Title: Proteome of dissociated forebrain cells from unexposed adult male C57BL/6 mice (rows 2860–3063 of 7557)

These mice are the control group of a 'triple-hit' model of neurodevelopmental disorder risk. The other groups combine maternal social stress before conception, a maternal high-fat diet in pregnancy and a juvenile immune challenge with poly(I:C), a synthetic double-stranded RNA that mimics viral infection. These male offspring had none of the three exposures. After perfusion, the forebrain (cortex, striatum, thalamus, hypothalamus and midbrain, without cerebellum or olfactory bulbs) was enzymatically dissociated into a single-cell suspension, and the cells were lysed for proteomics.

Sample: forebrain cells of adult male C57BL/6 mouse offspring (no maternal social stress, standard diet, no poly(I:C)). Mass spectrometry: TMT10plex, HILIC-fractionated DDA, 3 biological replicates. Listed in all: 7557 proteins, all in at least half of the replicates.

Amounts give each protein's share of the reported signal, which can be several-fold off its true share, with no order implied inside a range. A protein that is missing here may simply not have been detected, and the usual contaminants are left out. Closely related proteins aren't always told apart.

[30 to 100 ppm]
• Abhd10
• Abhd11
• Acy3
• Adpgk
• Adrm1
• Afg1l
• Agap3
• Akr1c14
• Akr1e2
• Alad
• Alcam
• Amt
• Aprt
• Arap1
• Arhgap18
• Arl8b
• Atl2
• Avl9
• Bag1
• Bbox1
• Btf3l4
• Ca14
• Ca3
• Cadm2
• Camkv
• Cd63
• Cdk5rap2
• Cdk5rap3
• Cep250
• Chmp3
• Cnn1
• Cnot3
• Cntn2
• Cog3
• Cog4
• Cog5
• Cops3
• Cpa3
• Cpox
• Cpped1
• Cpq
• Csnk1a1
• Cyb5b
• Cyth1
• Dap3
• Dcaf8
• Dcxr
• Ddi2
• Dennd3
• Dhodh
• Dido1
• Dlg2
• Dlgap4
• Dpp4
• Ece1
• Eif1b
• Eif4e
• Emc3
• Endod1
• Enpp4
• Ensa
• Eps8
• Exosc8
• Faf1
• Fahd1
• Fen1
• Fkbp2
• Fnta
• Galnt2
• Gfpt1
• Gipc1
• Gm19935
• Gpld1
• Gsdmd
• Gtf2f1
• Gtf3c4
• Hacd2
• Hagh
• Heatr1
• Hectd4
• Hpf1
• Htra2
• Iigp1
• Ikbkb
• Impact
• Irf2bpl
• Itga3
• Itgb5
• Itprid2
• Jpt1
• Kctd12b
• Khdrbs3
• L2hgdh
• Lgalsl
• Luzp1
• Macrod1
• Magi3
• Magt1
• Mettl16
• Micos13
• Mob1a
• Mpp7
• Mri1
• Mt-Cyb
• Mtif2
• Naa50
• Ncoa5
• Nde1
• Ndufa6
• Nek7
• Nek9
• Nfu1
• Nme3
• Nova2
• Nup37
• Ogfr
• Paxbp1
• Pdcd11
• Pde1b
• Pdlim1
• Pecam1
• Pes1
• Phf2
• Phf6
• Phip
• Phldb2
• Pi4k2a
• Pip4k2c
• Pitpnm1
• Pla2g15
• Plod1
• Pmpcb
• Pnpo
• Ppp1cb
• Ppp4r2
• Ppwd1
• Prepl
• Prkab1
• Prrc1
• Ptprs
• Pum3
• Pus7
• Splicing factor C9orf78 homolog (Q3TQI7)
• Rab11fip5
• Rab23
• Rabggta
• Rap2b
• Rbm28
• Rgs7
• Rnps1
• Rpl36
• Rpl37
• Rps21
• Rptor
• Scamp2
• Scg3
• Sec24d
• Sel1l
• Skic2
• Slc25a22
• Slc25a25
• Slc30a1
• Slc30a9
• Slc33a1
• Slc38a10
• Slc6a9
• Slc7a1
• Slco1c1
• Smarcb1
• Smndc1
• Smpd4
• Smtn
• Snap47
• Snrpd3
• Sorl1
• Stxbp5
• Supv3l1
• Tbc1d24
• Tbck
• Tcirg1
• Thnsl2
• Timm8a1
• Tiprl
• Tmco3
• Tnpo3
• Tor1aip2
• Tra2a
• Trim33
• Ttc7b
• Ube2k
• Ubxn4
• Uchl5
• Ufc1
• Umps
• Uqcrq
• Vac14
• Vps16
• Vps39
• Vta1
• Wasf1
• Wdr47
• Wdr91
• Wnk2
• Xpot